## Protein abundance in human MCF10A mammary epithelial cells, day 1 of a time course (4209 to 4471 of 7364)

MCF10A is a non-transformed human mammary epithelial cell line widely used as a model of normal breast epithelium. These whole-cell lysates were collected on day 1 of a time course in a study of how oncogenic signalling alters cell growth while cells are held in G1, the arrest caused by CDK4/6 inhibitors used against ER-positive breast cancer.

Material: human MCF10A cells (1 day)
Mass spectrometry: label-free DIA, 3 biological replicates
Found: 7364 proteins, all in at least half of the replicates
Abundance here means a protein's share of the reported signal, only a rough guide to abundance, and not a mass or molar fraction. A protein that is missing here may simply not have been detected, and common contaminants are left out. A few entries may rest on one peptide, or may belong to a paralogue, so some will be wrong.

[Pyruvate dehydrogenase (acetyl-transferring)] kinase isozyme 3, mitochondrial (PDK3) [Q15120]: 8.5 ppm; Putative E3 ubiquitin-protein ligase UBR7 (UBR7) [Q8N806]: 8.5 ppm; Coiled-coil domain-containing protein 12 (CCDC12) [Q8WUD4]: 8.5 ppm; DNA ligase 1 (LIG1) [P18858]: 8.5 ppm; M-phase phosphoprotein 8 (MPHOSPH8) [Q99549]: 8.5 ppm; Sodium-coupled neutral amino acid symporter 1 (SLC38A1) [Q9H2H9]: 8.5 ppm; Retinal rod rhodopsin-sensitive cGMP 3',5'-cyclic phosphodiesterase subunit delta (PDE6D) [O43924]: 8.5 ppm; Mitochondrial inner membrane m-AAA protease component paraplegin (SPG7) [Q9UQ90]: 8.5 ppm; Dynein axonemal assembly factor 10 (DNAAF10) [Q96MX6]: 8.5 ppm.
WD repeat-containing protein 91 (WDR91) [A4D1P6]: 8.4 ppm; Serine/threonine-protein kinase N1 (PKN1) [Q16512]: 8.4 ppm; mRNA-capping enzyme (RNGTT) [O60942]: 8.4 ppm; Up-regulator of cell proliferation (URGCP) [Q8TCY9]: 8.4 ppm; tRNA (guanine(10)-N(2))-methyltransferase TRMT11 (TRMT11) [Q7Z4G4]: 8.4 ppm; Intermembrane lipid transfer protein VPS13D (VPS13D) [Q5THJ4]: 8.4 ppm; Elongator complex protein 6 (ELP6) [Q0PNE2]: 8.4 ppm; Zinc finger HIT domain-containing protein 2 (ZNHIT2) [Q9UHR6]: 8.4 ppm; GRIP and coiled-coil domain-containing protein 2 (GCC2) [Q8IWJ2]: 8.4 ppm.
Casein kinase I isoform gamma-1 (CSNK1G1) [Q9HCP0]: 8.4 ppm; Translocation protein SEC62 (SEC62) [Q99442]: 8.4 ppm; Polyhomeotic-like protein 2 (PHC2) [Q8IXK0]: 8.4 ppm; DNA mismatch repair protein Mlh1 (MLH1) [P40692]: 8.4 ppm; Xaa-Arg dipeptidase (PM20D2) [Q8IYS1]: 8.4 ppm; Equilibrative nucleobase transporter 1 (SLC43A3) [Q8NBI5]: 8.4 ppm; Polypeptide N-acetylgalactosaminyltransferase 4 (GALNT4) [Q8N4A0]: 8.3 ppm; Prostaglandin reductase 3 (PTGR3) [Q8N4Q0]: 8.3 ppm; Rho family-interacting cell polarization regulator 1 (RIPOR1) [Q6ZS17]: 8.3 ppm.
VIP36-like protein (LMAN2L) [Q9H0V9]: 8.3 ppm; Calcium/calmodulin-dependent protein kinase type II subunit delta (CAMK2D) [Q13557]: 8.3 ppm; FHF complex subunit HOOK interacting protein 2A (FHIP2A) [Q5W0V3]: 8.3 ppm; Acyl-CoA-binding domain-containing protein 6 (ACBD6) [Q9BR61]: 8.3 ppm; Protein O-glucosyltransferase 1 (POGLUT1) [Q8NBL1]: 8.3 ppm; ER membrane protein complex subunit 5 (MMGT1) [Q8N4V1]: 8.3 ppm; Ataxin-3 (ATXN3) [P54252]: 8.3 ppm; E3 ubiquitin-protein ligase XIAP (XIAP) [P98170]: 8.3 ppm; Protein XRP2 (RP2) [O75695]: 8.3 ppm.
Anaphase-promoting complex subunit CDC26 (CDC26) [Q8NHZ8]: 8.3 ppm; Ubiquitin-associated protein 1 (UBAP1) [Q9NZ09]: 8.3 ppm; GPI ethanolamine phosphate transferase 2, catalytic subunit (PIGG) [Q5H8A4]: 8.2 ppm; Gem-associated protein 8 (GEMIN8) [Q9NWZ8]: 8.2 ppm; Syntaxin-10 (STX10) [O60499]: 8.2 ppm; Mediator of RNA polymerase II transcription subunit 14 (MED14) [O60244]: 8.2 ppm; Serine/threonine-protein kinase TAO2 (TAOK2) [Q9UL54]: 8.2 ppm; Presenilin-1 (PSEN1) [P49768]: 8.2 ppm; Signal peptidase complex catalytic subunit SEC11C (SEC11C) [Q9BY50]: 8.2 ppm.
LIM and senescent cell antigen-like-containing domain protein 1 (LIMS1) [P48059]: 8.2 ppm; DNA ligase 4 (LIG4) [P49917]: 8.2 ppm; Rho GTPase-activating protein 29 (ARHGAP29) [Q52LW3]: 8.2 ppm; Membrane cofactor protein (CD46) [P15529]: 8.2 ppm; Thiamine-triphosphatase (THTPA) [Q9BU02]: 8.2 ppm; DnaJ homolog subfamily C member 21 (DNAJC21) [Q5F1R6]: 8.2 ppm; Cytochrome c oxidase subunit 6A1, mitochondrial (COX6A1) [P12074]: 8.2 ppm; Glutaminyl-peptide cyclotransferase-like protein (QPCTL) [Q9NXS2]: 8.2 ppm; Nectin-2 (NECTIN2) [Q92692]: 8.1 ppm.
Long-chain fatty acid transport protein 3 (SLC27A3) [Q5K4L6]: 8.1 ppm; Sodium-dependent neutral amino acid transporter B(0)AT2 (SLC6A15) [Q9H2J7]: 8.1 ppm; ASNSD1 upstream open reading frame protein (ASDURF) [L0R819]: 8.1 ppm; Transcription elongation factor A protein-like 4 (TCEAL4) [Q96EI5]: 8.1 ppm; Phosphatidylinositol 3-kinase regulatory subunit alpha (PIK3R1) [P27986]: 8.1 ppm; MAPK regulated corepressor interacting protein 2 (MCRIP2) [Q9BUT9]: 8.1 ppm; Mitotic deacetylase-associated SANT domain protein (MIDEAS) [A0A1C7CYX1]: 8.1 ppm; Transforming growth factor-beta receptor-associated protein 1 (TGFBRAP1) [Q8WUH2]: 8.1 ppm; E3 ubiquitin-protein ligase MARCHF5 (MARCHF5) [Q9NX47]: 8.1 ppm.
Cytoplasmic tRNA 2-thiolation protein 2 (CTU2) [Q2VPK5]: 8.1 ppm; UPF0696 protein C11orf68 (C11orf68) [Q9H3H3]: 8 ppm; Ubiquitin-conjugating enzyme E2 R2 (UBE2R2) [Q712K3]: 8 ppm; Amyloid beta precursor like protein 2 (APLP2) [Q06481]: 8 ppm; COMM domain-containing protein 10 (COMMD10) [Q9Y6G5]: 8 ppm; Protoporphyrinogen oxidase (PPOX) [P50336]: 8 ppm; Transcription factor Dp-1 (TFDP1) [Q14186]: 8 ppm; Mitochondrial Rho GTPase 1 (RHOT1) [Q8IXI2]: 8 ppm; E3 ubiquitin-protein transferase MAEA (MAEA) [Q7L5Y9]: 8 ppm.
RISC-loading complex subunit TARBP2 (TARBP2) [Q15633]: 8 ppm; Endoplasmic reticulum-Golgi intermediate compartment protein 2 (ERGIC2) [Q96RQ1]: 8 ppm; Egl nine homolog 1 (EGLN1) [Q9GZT9]: 8 ppm; NADH-ubiquinone oxidoreductase chain 5 (MT-ND5) [P03915]: 8 ppm; Pre-mRNA-splicing factor ISY1 homolog (ISY1) [Q9ULR0]: 8 ppm; Origin recognition complex subunit 3 (ORC3) [Q9UBD5]: 8 ppm; NEDD8 ultimate buster 1 (NUB1) [Q9Y5A7]: 8 ppm; Arf-GAP with SH3 domain, ANK repeat and PH domain-containing protein 2 (ASAP2) [O43150]: 8 ppm; SWI/SNF-related matrix-associated actin-dependent regulator of chromatin subfamily A containing DEAD/H box 1 (SMARCAD1) [Q9H4L7]: 8 ppm.
Ankyrin repeat domain-containing protein 13A (ANKRD13A) [Q8IZ07]: 8 ppm; Phosphatidylinositol 5-phosphate 4-kinase type-2 alpha (PIP4K2A) [P48426]: 8 ppm; Visinin-like protein 1 (VSNL1) [P62760]: 8 ppm; Gasdermin-C (GSDMC) [Q9BYG8]: 8 ppm; Trafficking protein particle complex subunit 11 (TRAPPC11) [Q7Z392]: 7.9 ppm; Coiled-coil domain-containing protein 97 (CCDC97) [Q96F63]: 7.9 ppm; Endothelin-converting enzyme 1 (ECE1) [P42892]: 7.9 ppm; Non-histone chromosomal protein HMG-17 (HMGN2) [P05204]: 7.9 ppm; UPF0489 protein C5orf22 (C5orf22) [Q49AR2]: 7.9 ppm.
3-ketodihydrosphingosine reductase (KDSR) [Q06136]: 7.9 ppm; Serine protease HTRA1 (HTRA1) [Q92743]: 7.9 ppm; WD repeat-containing protein 13 (WDR13) [Q9H1Z4]: 7.9 ppm; Delta-aminolevulinic acid dehydratase (ALAD) [P13716]: 7.9 ppm; HLA class I histocompatibility antigen, B alpha chain (HLA-B) [P01889]: 7.9 ppm; Exportin-6 (XPO6) [Q96QU8]: 7.9 ppm; M-phase phosphoprotein 6 (MPHOSPH6) [Q99547]: 7.8 ppm; Ceramide-1-phosphate transfer protein (CPTP) [Q5TA50]: 7.8 ppm; Glutamyl-tRNA(Gln) amidotransferase subunit B, mitochondrial (GATB) [O75879]: 7.8 ppm.
NCK-interacting protein with SH3 domain (NCKIPSD) [Q9NZQ3]: 7.8 ppm; Endoplasmic reticulum-Golgi intermediate compartment protein 3 (ERGIC3) [Q9Y282]: 7.8 ppm; N-acetylgalactosamine-6-sulfatase (GALNS) [P34059]: 7.8 ppm; Sodium channel and clathrin linker 1 (SCLT1) [Q96NL6]: 7.8 ppm; Polyhomeotic-like protein 3 (PHC3) [Q8NDX5]: 7.8 ppm; Serine/threonine-protein kinase A-Raf (ARAF) [P10398]: 7.8 ppm; Centrosomal protein of 131 kDa (CEP131) [Q9UPN4]: 7.8 ppm; Motile sperm domain-containing protein 2 (MOSPD2) [Q8NHP6]: 7.8 ppm; Porimin (TMEM123) [Q8N131]: 7.8 ppm.
18S rRNA (guanine-N(7))-methyltransferase (BUD23) [O43709]: 7.8 ppm; Ras-related protein Rab-23 (RAB23) [Q9ULC3]: 7.7 ppm; Protein TASOR (TASOR) [Q9UK61]: 7.7 ppm; Phosphorylase b kinase gamma catalytic chain, liver/testis isoform (PHKG2) [P15735]: 7.7 ppm; Histone-lysine N-methyltransferase 2A (KMT2A) [Q03164]: 7.7 ppm; Transcriptional adapter 2-beta (TADA2B) [Q86TJ2]: 7.7 ppm; DNA-directed RNA polymerase III subunit RPC4 (POLR3D) [P05423]: 7.7 ppm; Lysosomal acid lipase/cholesteryl ester hydrolase (LIPA) [P38571]: 7.7 ppm; Antiviral innate immune response receptor RIG-I (RIGI) [O95786]: 7.7 ppm.
High mobility group protein 20A (HMG20A) [Q9NP66]: 7.7 ppm; PHD finger protein 14 (PHF14) [O94880]: 7.7 ppm; Saccharopine dehydrogenase-like oxidoreductase (SCCPDH) [Q8NBX0]: 7.7 ppm; ADP-ribosylation factor-like protein 2-binding protein (ARL2BP) [Q9Y2Y0]: 7.7 ppm; Amyloid protein-binding protein 2 (APPBP2) [Q92624]: 7.7 ppm; Cell division cycle protein 20 homolog (CDC20) [Q12834]: 7.7 ppm; Optic atrophy 3 protein (OPA3) [Q9H6K4]: 7.7 ppm; 2-5A-dependent ribonuclease (RNASEL) [Q05823]: 7.7 ppm; Quinone oxidoreductase-like protein 1 (CRYZL1) [O95825]: 7.7 ppm.
Transcription initiation factor TFIID subunit 9 (TAF9) [Q16594]: 7.7 ppm; Thioredoxin-related transmembrane protein 4 (TMX4) [Q9H1E5]: 7.7 ppm; Ephrin-B1 (EFNB1) [P98172]: 7.7 ppm; E3 SUMO-protein ligase CBX4 (CBX4) [O00257]: 7.7 ppm; Cerebral cavernous malformations 2 protein (CCM2) [Q9BSQ5]: 7.6 ppm; 1-acyl-sn-glycerol-3-phosphate acyltransferase beta (AGPAT2) [O15120]: 7.6 ppm; Protein phosphatase 1 regulatory subunit 12C (PPP1R12C) [K7EL81]: 7.6 ppm; Nucleotidyltransferase MB21D2 (MB21D2) [Q8IYB1]: 7.6 ppm; Protein YIPF5 (YIPF5) [Q969M3]: 7.6 ppm.
Apoptosis-stimulating of p53 protein 2 (TP53BP2) [Q13625]: 7.6 ppm; Cyclic GMP-AMP synthase (CGAS) [Q8N884]: 7.6 ppm; Adenosine deaminase (ADA) [P00813]: 7.6 ppm; Etoposide-induced protein 2.4 homolog (EI24) [O14681]: 7.6 ppm; DNA-directed RNA polymerase III subunit RPC5 (POLR3E) [Q9NVU0]: 7.6 ppm; Nonsense-mediated mRNA decay factor SMG9 (SMG9) [Q9H0W8]: 7.6 ppm; Periphilin-1 (PPHLN1) [F8W0Q9]: 7.6 ppm; Mitochondrial tRNA methylthiotransferase CDK5RAP1 (CDK5RAP1) [Q96SZ6]: 7.6 ppm; [Pyruvate dehydrogenase (acetyl-transferring)] kinase isozyme 1, mitochondrial (PDK1) [Q15118]: 7.6 ppm.
Integrator complex subunit 7 (INTS7) [Q9NVH2]: 7.6 ppm; Dephospho-CoA kinase domain-containing protein (DCAKD) [Q8WVC6]: 7.6 ppm; cAMP-dependent protein kinase type I-beta regulatory subunit (PRKAR1B) [P31321]: 7.6 ppm; Serine/threonine-protein kinase TAO1 (TAOK1) [Q7L7X3]: 7.6 ppm; Glutathione-specific gamma-glutamylcyclotransferase 2 (CHAC2) [Q8WUX2]: 7.5 ppm; Ubiquitin-associated domain-containing protein 1 (UBAC1) [Q9BSL1]: 7.5 ppm; Serine/threonine-protein kinase SMG1 (SMG1) [Q96Q15]: 7.5 ppm; 3'-5' exoribonuclease 1 (ERI1) [Q8IV48]: 7.5 ppm; Neuropilin-2 (NRP2) [O60462]: 7.5 ppm.
Arginase-1 (ARG1) [P05089]: 7.5 ppm; Sodium/hydrogen exchanger 1 (SLC9A1) [P19634]: 7.5 ppm; Dystrobrevin alpha (DTNA) [Q9Y4J8]: 7.5 ppm; Mitogen-activated protein kinase kinase kinase 7 (MAP3K7) [O43318]: 7.5 ppm; AT-rich interactive domain-containing protein 2 (ARID2) [Q68CP9]: 7.5 ppm; Box C/D snoRNA protein 1 (ZNHIT6) [Q9NWK9]: 7.5 ppm; Ataxin-7-like protein 3B (ATXN7L3B) [Q96GX2]: 7.5 ppm; SUZ RNA-binding domain-containing (SZRD1) [Q7Z422]: 7.5 ppm; Putative nucleoside diphosphate kinase (NME2P1) [O60361]: 7.5 ppm.
Pleckstrin homology domain-containing family F member 2 (PLEKHF2) [Q9H8W4]: 7.4 ppm; Engulfment and cell motility protein 2 (ELMO2) [Q96JJ3]: 7.4 ppm; Branched-chain alpha-ketoacid dehydrogenase kinase (BCKDK) [O14874]: 7.4 ppm; 1-phosphatidylinositol 4,5-bisphosphate phosphodiesterase delta-3 (PLCD3) [Q8N3E9]: 7.4 ppm; TBC1 domain family member 24 (TBC1D24) [Q9ULP9]: 7.4 ppm; Serine hydrolase RBBP9 (RBBP9) [O75884]: 7.4 ppm; 2-methoxy-6-polyprenyl-1,4-benzoquinol methylase, mitochondrial (COQ5) [Q5HYK3]: 7.4 ppm; Serine/threonine-protein kinase Nek9 (NEK9) [Q8TD19]: 7.4 ppm; Protein SCAF11 (SCAF11) [Q99590]: 7.4 ppm.
CGG triplet repeat-binding protein 1 (CGGBP1) [Q9UFW8]: 7.4 ppm; Rho GTPase-activating protein 32 (ARHGAP32) [A7KAX9]: 7.4 ppm; Endoglin (ENG) [P17813]: 7.4 ppm; Phospholipase D2 (PLD2) [O14939]: 7.4 ppm; Cytochrome b-c1 complex subunit 10 (UQCR11) [O14957]: 7.4 ppm; Transmembrane emp24 domain-containing protein 3 (TMED3) [Q9Y3Q3]: 7.4 ppm; Oligosaccharyltransferase complex subunit OSTC (OSTC) [Q9NRP0]: 7.4 ppm; Phosphatidylinositol-3-phosphate phosphatase MTMR1 (MTMR1) [Q13613]: 7.4 ppm; Pleckstrin homology domain-containing family A member 6 (PLEKHA6) [Q9Y2H5]: 7.3 ppm.
NFATC2-interacting protein (NFATC2IP) [Q8NCF5]: 7.3 ppm; RING finger protein 214 (RNF214) [Q8ND24]: 7.3 ppm; Ankyrin repeat and SAM domain-containing protein 1A (ANKS1A) [Q92625]: 7.3 ppm; tRNA (uracil-5-)-methyltransferase homolog A (TRMT2A) [Q8IZ69]: 7.3 ppm; ATP-dependent RNA helicase DHX33 (DHX33) [Q9H6R0]: 7.3 ppm; Plakophilin-4 (PKP4) [Q99569]: 7.3 ppm; Caspase-9 (CASP9) [P55211]: 7.3 ppm; RNA exonuclease 4 (REXO4) [Q9GZR2]: 7.3 ppm; Volume-regulated anion channel subunit LRRC8C (LRRC8C) [Q8TDW0]: 7.3 ppm.
Prenylcysteine oxidase 1-like (PCYOX1L) [Q8NBM8]: 7.3 ppm; Vacuole membrane protein 1 (VMP1) [Q96GC9]: 7.3 ppm; Protein FAM83G (FAM83G) [A6ND36]: 7.3 ppm; Mediator of RNA polymerase II transcription subunit 24 (MED24) [O75448]: 7.3 ppm; YTH domain-containing protein 1 (YTHDC1) [Q96MU7]: 7.3 ppm; Serine-protein kinase ATM (ATM) [Q13315]: 7.3 ppm; Grancalcin (GCA) [P28676]: 7.3 ppm; Phenylalanine--tRNA ligase, mitochondrial (FARS2) [O95363]: 7.2 ppm; Aurora kinase A (AURKA) [O14965]: 7.2 ppm.
Tyrosine-protein phosphatase non-receptor type 6 (PTPN6) [P29350]: 7.2 ppm; Acid sphingomyelinase-like phosphodiesterase 3b (SMPDL3B) [Q92485]: 7.2 ppm; Mitotic checkpoint serine/threonine-protein kinase BUB1 beta (BUB1B) [O60566]: 7.2 ppm; Bifunctional epoxide hydrolase 2 (EPHX2) [P34913]: 7.2 ppm; DNA replication complex GINS protein SLD5 (GINS4) [Q9BRT9]: 7.2 ppm; Intersectin-2 (ITSN2) [Q9NZM3]: 7.2 ppm; YTH domain-containing family protein 1 (YTHDF1) [Q9BYJ9]: 7.2 ppm; CCN family member 1 (CCN1) [O00622]: 7.2 ppm; Sorting nexin-33 (SNX33) [Q8WV41]: 7.2 ppm.
A-kinase anchor protein 17A (AKAP17A) [Q02040]: 7.2 ppm; Probable ATP-dependent RNA helicase DDX59 (DDX59) [Q5T1V6]: 7.2 ppm; Inhibitor of nuclear factor kappa-B kinase subunit alpha (CHUK) [O15111]: 7.2 ppm; Spindle and centriole-associated protein 1 (SPICE1) [Q8N0Z3]: 7.2 ppm; Zinc finger protein 148 (ZNF148) [Q9UQR1]: 7.2 ppm; Kinesin-like protein KIFC1 (KIFC1) [Q9BW19]: 7.2 ppm; Cell surface hyaluronidase CEMIP2 (CEMIP2) [Q9UHN6]: 7.1 ppm; Rhomboid domain-containing protein 2 (RHBDD2) [Q6NTF9]: 7.1 ppm; Mitogen-activated protein kinase kinase kinase kinase 5 (MAP4K5) [Q9Y4K4]: 7.1 ppm.
BolA-like protein 1 (BOLA1) [Q9Y3E2]: 7.1 ppm; Mediator of RNA polymerase II transcription subunit 4 (MED4) [Q9NPJ6]: 7.1 ppm; ETS-related transcription factor Elf-1 (ELF1) [P32519]: 7.1 ppm; Large ribosomal subunit protein uL30m (MRPL30) [Q8TCC3]: 7.1 ppm; KN motif and ankyrin repeat domain-containing protein 2 (KANK2) [Q63ZY3]: 7.1 ppm; AKT-interacting protein (AKTIP) [Q9H8T0]: 7.1 ppm; Histone acetyltransferase KAT7 (KAT7) [O95251]: 7.1 ppm; Protein ARK2N (ARK2N) [Q96B23]: 7.1 ppm; Partitioning defective 6 homolog beta (PARD6B) [Q9BYG5]: 7.1 ppm.
Nonsense-mediated mRNA decay factor SMG8 (SMG8) [Q8ND04]: 7.1 ppm; Receptor expression-enhancing protein 4 (REEP4) [Q9H6H4]: 7.1 ppm; SH3KBP1-binding protein 1 (SHKBP1) [Q8TBC3]: 7.1 ppm; Upstream-binding protein 1 (UBP1) [Q9NZI7]: 7.1 ppm; MHC class I polypeptide-related sequence A (MICA) [Q29983]: 7.1 ppm; Cdc42 effector protein 4 (CDC42EP4) [Q9H3Q1]: 7.1 ppm; Protein KTI12 homolog (KTI12) [Q96EK9]: 7.1 ppm; HEAT repeat-containing protein 5B (HEATR5B) [Q9P2D3]: 7.1 ppm; GA-binding protein alpha chain (GABPA) [Q06546]: 7.1 ppm.
Serine/threonine-protein kinase RIO3 (RIOK3) [O14730]: 7.1 ppm; Complement decay-accelerating factor (CD55) [P08174]: 7.1 ppm; E3 ubiquitin-protein ligase RNF25 (RNF25) [Q96BH1]: 7.1 ppm; STE20/SPS1-related proline-alanine-rich protein kinase (STK39) [Q9UEW8]: 7 ppm; AP-1 complex subunit sigma-3 (AP1S3) [Q96PC3]: 7 ppm; 1-acylglycerol-3-phosphate O-acyltransferase ABHD5 (ABHD5) [Q8WTS1]: 7 ppm; TRPM8 channel-associated factor 2 (TCAF2) [A6NFQ2]: 7 ppm; Spastin (SPAST) [Q9UBP0]: 7 ppm; Aldehyde dehydrogenase, mitochondrial (ALDH2) [P05091]: 7 ppm.
Uncharacterized protein C14orf119 (C14orf119) [Q9NWQ9]: 7 ppm; Protein Hikeshi (HIKESHI) [Q53FT3]: 7 ppm; Mitochondrial ribosome-associated GTPase 1 (MTG1) [Q9BT17]: 7 ppm; Sorting nexin-8 (SNX8) [Q9Y5X2]: 7 ppm; Sulfate transporter (SLC26A2) [P50443]: 7 ppm; BPTI/Kunitz inhibitor domain-containing protein (K7EQZ3): 7 ppm; Rab5 GDP/GTP exchange factor (RABGEF1) [Q9UJ41]: 7 ppm; Pumilio homolog 2 (PUM2) [A0A0C4DG68]: 7 ppm; BSD domain-containing protein 1 (BSDC1) [Q9NW68]: 7 ppm.
Ribosomal protein eL42-like (RPL36AL) [Q969Q0]: 7 ppm; Bcl2-associated agonist of cell death (BAD) [Q92934]: 7 ppm; Mediator of RNA polymerase II transcription subunit 8 (MED8) [Q96G25]: 7 ppm; TBC1 domain family member 10B (TBC1D10B) [Q4KMP7]: 7 ppm; RNA-binding motif, single-stranded-interacting protein 1 (RBMS1) [P29558]: 6.9 ppm; E3 ubiquitin-protein ligase TRIM47 (TRIM47) [Q96LD4]: 6.9 ppm; Large ribosomal subunit protein mL53 (MRPL53) [Q96EL3]: 6.9 ppm; Mismatch repair endonuclease PMS2 (PMS2) [P54278]: 6.9 ppm; Acetyl-coenzyme A transporter 1 (SLC33A1) [O00400]: 6.9 ppm.
TBC1 domain family member 2B (TBC1D2B) [Q9UPU7]: 6.9 ppm; AN1-type zinc finger protein 1 (ZFAND1) [Q8TCF1]: 6.9 ppm.